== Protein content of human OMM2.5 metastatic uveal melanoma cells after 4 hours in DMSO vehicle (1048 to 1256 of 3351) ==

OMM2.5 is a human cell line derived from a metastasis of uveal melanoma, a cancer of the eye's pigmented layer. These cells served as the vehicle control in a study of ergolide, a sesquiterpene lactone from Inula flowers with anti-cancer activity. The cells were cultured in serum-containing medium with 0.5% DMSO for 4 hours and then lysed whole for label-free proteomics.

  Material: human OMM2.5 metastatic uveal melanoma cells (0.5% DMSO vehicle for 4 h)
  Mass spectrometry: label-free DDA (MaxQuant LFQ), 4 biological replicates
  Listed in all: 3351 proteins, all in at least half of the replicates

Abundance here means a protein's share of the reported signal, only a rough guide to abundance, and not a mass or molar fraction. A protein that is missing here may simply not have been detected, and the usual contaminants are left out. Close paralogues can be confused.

Glucosamine-6-phosphate deaminase 1 (GNPDA1): 0.015%; Translin (TSN): 0.015%; Protein MIX23 (MIX23): 0.015%; NADH dehydrogenase [ubiquinone] 1 alpha subcomplex subunit 5 (NDUFA5): 0.015%; Actin-histidine N-methyltransferase (SETD3): 0.015%; Bifunctional purine biosynthesis protein ATIC (ATIC): 0.015%; Putative protein-lysine deacylase ABHD14B (ABHD14B): 0.015%; UBX domain-containing protein 1 (UBXN1): 0.015%; Oxaloacetate tautomerase FAHD1, mitochondrial (FAHD1): 0.015%; Prolyl endopeptidase (PREP): 0.015%; Aldo-keto reductase family 1 member A1 (AKR1A1): 0.015%; Leukotriene A-4 hydrolase (LTA4H): 0.015%; Phosphoribosylformylglycinamidine synthase (PFAS): 0.015%; Polyadenylate-binding protein 4 (PABPC4): 0.015%; Phosphomevalonate kinase (PMVK): 0.015%; DNA topoisomerase 2-alpha (TOP2A): 0.015%; Probable ATP-dependent RNA helicase DDX27 (DDX27): 0.015%; N-acetylneuraminate-9-phosphate synthase (NANS): 0.015%; ADP-ribosylation factor GTPase-activating protein 3 (ARFGAP3): 0.014%; Ubiquitin-conjugating enzyme E2 E1 (UBE2E1): 0.014%; Eukaryotic translation initiation factor 3 subunit J (EIF3J): 0.014%; Very long-chain specific acyl-CoA dehydrogenase, mitochondrial (ACADVL): 0.014%; Isocitrate dehydrogenase [NAD] subunit beta, mitochondrial (IDH3B): 0.014%; Voltage-gated potassium channel subunit beta-2 (KCNAB2): 0.014%.
3-ketoacyl-CoA thiolase, mitochondrial (ACAA2): 0.014%; Transcription and mRNA export factor ENY2 (ENY2): 0.014%; Astrocytic phosphoprotein PEA-15 (PEA15): 0.014%; Melanoma-associated antigen 10 (MAGEA10): 0.014%; ATP synthase F(0) complex subunit k, mitochondrial (ATP5MK): 0.014%; Exportin-5 (XPO5): 0.014%; Acyl-protein thioesterase 1 (LYPLA1): 0.014%; V-type proton ATPase 116 kDa subunit a 1 (ATP6V0A1): 0.014%; Succinate--CoA ligase [ADP/GDP-forming] subunit alpha, mitochondrial (SUCLG1): 0.014%; Ras GTPase-activating-like protein IQGAP2 (IQGAP2): 0.014%; AP-2 complex subunit alpha-1 (AP2A1): 0.014%; Nucleoplasmin-3 (NPM3): 0.014%; Glutathione peroxidase 1 (GPX1): 0.014%; Multifunctional procollagen lysine hydroxylase and glycosyltransferase LH3 (PLOD3): 0.014%; Eukaryotic translation initiation factor 2A (EIF2A): 0.014%; Importin-7 (IPO7): 0.014%; Deoxyuridine 5'-triphosphate nucleotidohydrolase, mitochondrial (DUT): 0.014%; Sorting and assembly machinery component 50 homolog (SAMM50): 0.014%; Adipose-secreted signaling protein (ADISSP): 0.014%; Protein transport protein Sec61 subunit alpha isoform 1 (SEC61A1/SEC61A2): 0.014%; Pleckstrin homology domain-containing family A member 5 (PLEKHA5): 0.014%; RNA cytidine acetyltransferase (NAT10): 0.014%; Geranylgeranyl transferase type-2 subunit alpha (RABGGTA): 0.014%; tRNA methyltransferase 10 homolog C (TRMT10C): 0.014%.
Ataxin-10 (ATXN10): 0.014%; Ribose-phosphate pyrophosphokinase 1 (PRPS1): 0.014%; 2',5'-phosphodiesterase 12 (PDE12): 0.014%; Delta-1-pyrroline-5-carboxylate synthase (ALDH18A1): 0.014%; Mitochondrial intermediate peptidase (MIPEP): 0.014%; 26S proteasome non-ATPase regulatory subunit 10 (PSMD10): 0.014%; Alpha-aminoadipic semialdehyde dehydrogenase (ALDH7A1): 0.014%; Translational activator of cytochrome c oxidase 1 (TACO1): 0.014%, detected in 3 of 4; Ragulator complex protein LAMTOR5 (LAMTOR5): 0.014%; Carbonic anhydrase-related protein (CA8): 0.014%; RNA-binding protein 39 (RBM39): 0.014%; 14 kDa phosphohistidine phosphatase (PHPT1): 0.014%; Signal peptide peptidase (HM13): 0.014%; Proliferation marker protein Ki-67 (MKI67): 0.014%; Trifunctional purine biosynthetic protein adenosine-3 (GART): 0.014%; Histidine--tRNA ligase, cytoplasmic (HARS1): 0.014%; H/ACA ribonucleoprotein complex subunit 2 (NHP2): 0.014%; Sepiapterin reductase (SPR): 0.014%; Dipeptidyl peptidase 3 (DPP3): 0.014%; Splicing factor 3A subunit 2 (SF3A2): 0.014%; Melanoma antigen recognized by T-cells 1 (MLANA): 0.014%; Twinfilin-2 (TWF2): 0.014%; Ubiquitin-conjugating enzyme E2 S (UBE2S): 0.014%; Probable ATP-dependent RNA helicase DDX23 (DDX23): 0.014%.
Nucleolar transcription factor 1 (UBTF): 0.014%; Putative peptidyl-tRNA hydrolase PTRHD1 (PTRHD1): 0.014%; Chromodomain-helicase-DNA-binding protein 1-like (CHD1L): 0.014%; Spermidine synthase (SRM): 0.014%; N-acetylglucosamine-6-sulfatase (GNS): 0.014%; Tyrosinase (TYR): 0.014%; DNA topoisomerase 2-beta (TOP2B): 0.014%; Catenin delta-1 (CTNND1): 0.014%; Ribonucleoside-diphosphate reductase subunit M2 (RRM2): 0.014%; rRNA 2'-O-methyltransferase fibrillarin (FBL): 0.014%; Dolichyl-phosphate beta-glucosyltransferase (ALG5): 0.014%; Signal recognition particle subunit SRP68 (SRP68): 0.014%; Ras-related protein Rab-1B (RAB1B/RAB1C): 0.014%; Anillin (ANLN): 0.014%; Epidermal growth factor receptor kinase substrate 8 (EPS8): 0.014%; CXXC motif containing zinc binding protein (CZIB): 0.014%; FAS-associated factor 2 (FAF2): 0.014%; Inorganic pyrophosphatase 2, mitochondrial (PPA2): 0.014%; Basigin (BSG): 0.014%; Coiled-coil domain-containing protein 43 (CCDC43): 0.014%; H/ACA ribonucleoprotein complex subunit 1 (GAR1): 0.014%; Prefoldin subunit 4 (PFDN4): 0.014%; Double-strand-break repair protein rad21 homolog (RAD21): 0.014%; Damage-control phosphatase ARMT1 (ARMT1): 0.014%.
Cytoplasmic dynein 1 light intermediate chain 1 (DYNC1LI1): 0.014%; Tumor protein D54 (TPD52L2): 0.013%; Prefoldin subunit 5 (PFDN5): 0.013%; Presequence protease, mitochondrial (PITRM1): 0.013%; PAT complex subunit CCDC47 (CCDC47): 0.013%; Clathrin interactor 1 (CLINT1): 0.013%; Ferritin heavy chain (FTH1): 0.013%; Thymidylate synthase (TYMS): 0.013%; Vacuolar protein sorting-associated protein 26A (VPS26A): 0.013%; Proteasome activator complex subunit 2 (PSME2): 0.013%; Protein SGT1 homolog (SUGT1): 0.013%; Small ribosomal subunit protein uS7m (MRPS7): 0.013%; Tropomodulin-3 (TMOD3): 0.013%; UDP-glucose:glycoprotein glucosyltransferase 1 (UGGT1): 0.013%; Dynein light chain 1, cytoplasmic (DYNLL1): 0.013%; Cytoplasmic dynein 1 intermediate chain 2 (DYNC1I2): 0.013%; KRR1 small subunit processome component homolog (KRR1): 0.013%; CDGSH iron-sulfur domain-containing protein 1 (CISD1): 0.013%; ADP-ribosylation factor-like protein 3 (ARL3): 0.013%; Insulin-like growth factor 2 mRNA-binding protein 2 (IGF2BP2): 0.013%; DnaJ homolog subfamily A member 2 (DNAJA2): 0.013%; G-rich sequence factor 1 (GRSF1): 0.013%; Endoplasmic reticulum resident protein 44 (ERP44): 0.013%; Glutamate--cysteine ligase regulatory subunit (GCLM): 0.013%.
U4/U6.U5 tri-snRNP-associated protein 1 (SART1): 0.013%; Ceramide synthase 2 (CERS2): 0.013%; 5'-3' exonuclease PLD3 (PLD3): 0.013%; Vacuolar protein sorting-associated protein 29 (VPS29): 0.013%; Transmembrane emp24 domain-containing protein 7 (TMED7): 0.013%; 4-trimethylaminobutyraldehyde dehydrogenase (ALDH9A1): 0.013%; Rho GTPase-activating protein 1 (ARHGAP1): 0.013%; 26S proteasome non-ATPase regulatory subunit 14 (PSMD14): 0.013%; Signal recognition particle subunit SRP54 (SRP54): 0.013%; Coatomer subunit beta (COPB1): 0.013%; Superkiller complex protein 8 (SKIC8): 0.013%; Transcription elongation regulator 1 (TCERG1): 0.013%; YTH domain-containing family protein 3 (YTHDF3): 0.013%; Nuclear pore complex protein Nup50 (NUP50): 0.013%; Ribosomal protein uL30-like (RPL7L1): 0.013%; 5'-nucleotidase domain-containing protein 3 (NT5DC3): 0.013%; Large proline-rich protein BAG6 (BAG6): 0.013%; NADH-cytochrome b5 reductase 2 (CYB5R2): 0.013%; Oxaloacetate tautomerase FAHD2A, mitochondrial (FAHD2A/FAHD2B): 0.013%; SWI/SNF complex subunit SMARCC2 (SMARCC2): 0.013%; Peptidyl-prolyl cis-trans isomerase NIMA-interacting 1 (PIN1): 0.013%; AP-3 complex subunit beta-1 (AP3B1): 0.013%; Geranylgeranyl transferase type-2 subunit beta (RABGGTB): 0.013%; Dihydrolipoyllysine-residue acetyltransferase component of pyruvate dehydrogenase complex, mitochondrial (DLAT): 0.013%.
Catenin alpha-2 (CTNNA2): 0.013%; Abl interactor 1 (ABI1): 0.013%; Multifunctional protein CAD (CAD): 0.013%; Glutathione S-transferase Mu 3 (GSTM3): 0.013%; U6 snRNA-associated Sm-like protein LSm3 (LSM3): 0.013%; Adapter SH3BGRL (SH3BGRL): 0.013%; Tubulin gamma-1 chain (TUBG1/TUBG2): 0.013%; Lamin-B2 (LMNB2): 0.013%; Secretory carrier-associated membrane protein 3 (SCAMP3): 0.013%; Transcription elongation factor SPT5 (SUPT5H): 0.013%; CAP-Gly domain-containing linker protein 1 (CLIP1): 0.013%; Catenin alpha-1 (CTNNA1): 0.013%; P antigen family member 1 (PAGE1): 0.013%; 5'-nucleotidase domain-containing protein 1 (NT5DC1): 0.013%; Sister chromatid cohesion protein PDS5 homolog A (PDS5A): 0.013%; Melanoma-associated antigen D2 (MAGED2): 0.013%; cAMP-dependent protein kinase catalytic subunit alpha (PRKACA/PRKACG): 0.013%; C-Jun-amino-terminal kinase-interacting protein 4 (SPAG9): 0.013%; Isoamyl acetate-hydrolyzing esterase 1 homolog (IAH1): 0.013%; Sequestosome-1 (SQSTM1): 0.013%; Protein NipSnap homolog 2 (NIPSNAP2): 0.012%; Zinc finger CCCH-type antiviral protein 1 (ZC3HAV1): 0.012%; Cleavage and polyadenylation specificity factor subunit 6 (CPSF6): 0.012%; Coiled-coil domain-containing protein 124 (CCDC124): 0.012%.
Metastasis-associated protein MTA2 (MTA2): 0.012%; Nuclear pore complex protein Nup155 (NUP155): 0.012%; Structural maintenance of chromosomes protein 2 (SMC2): 0.012%; Synaptobrevin homolog YKT6 (YKT6): 0.012%; Oxysterol-binding protein 1 (OSBP): 0.012%; 26S proteasome non-ATPase regulatory subunit 12 (PSMD12): 0.012%; Guanine nucleotide-binding protein-like 1 (GNL1): 0.012%; Calponin-2 (CNN2): 0.012%; DnaJ homolog subfamily C member 7 (DNAJC7): 0.012%; Cytochrome c oxidase assembly factor 3 homolog, mitochondrial (COA3): 0.012%; Rho-associated protein kinase 2 (ROCK2): 0.012%; Acyl-coenzyme A thioesterase 1 (ACOT1): 0.012%; Aspartyl/asparaginyl beta-hydroxylase (ASPH): 0.012%; Guanine nucleotide-binding protein-like 3-like protein (GNL3L): 0.012%; Synaptojanin-2-binding protein (SYNJ2BP): 0.012%; WD40 repeat-containing protein SMU1 (SMU1): 0.012%; Splicing factor 3B subunit 2 (SF3B2): 0.012%; Protein flightless-1 homolog (FLII): 0.012%; Migration and invasion enhancer 1 (MIEN1): 0.012%; 45 kDa calcium-binding protein (SDF4): 0.012%; NADH dehydrogenase [ubiquinone] 1 beta subcomplex subunit 11, mitochondrial (NDUFB11): 0.012%; Creatine kinase B-type (CKB): 0.012%; Carbonyl reductase [NADPH] 3 (CBR3): 0.012%; Secernin-1 (SCRN1): 0.012%.
PDZ and LIM domain protein 1 (PDLIM1): 0.012%; Adenylosuccinate synthetase isozyme 2 (ADSS2): 0.012%; ATP-binding cassette sub-family F member 2 (ABCF2): 0.012%; Short/branched chain specific acyl-CoA dehydrogenase, mitochondrial (ACADSB): 0.012%; Serine/threonine-protein phosphatase 2A 56 kDa regulatory subunit delta isoform (PPP2R5D): 0.012%; DnaJ homolog subfamily C member 3 (DNAJC3): 0.012%; Protein PBDC1 (PBDC1): 0.012%; U4/U6 small nuclear ribonucleoprotein Prp3 (PRPF3): 0.012%; THUMP domain-containing protein 1 (THUMPD1): 0.012%; Far upstream element-binding protein 3 (FUBP3): 0.012%; Tyrosine-protein phosphatase non-receptor type 1 (PTPN1): 0.012%; Dual specificity mitogen-activated protein kinase kinase 2 (MAP2K2): 0.012%; DnaJ homolog subfamily C member 9 (DNAJC9): 0.012%; U1 small nuclear ribonucleoprotein A (SNRPA): 0.012%; Golgi-associated PDZ and coiled-coil motif-containing protein (GOPC): 0.012%; Aspartate--tRNA ligase, mitochondrial (DARS2): 0.012%; Bleomycin hydrolase (BLMH): 0.012%.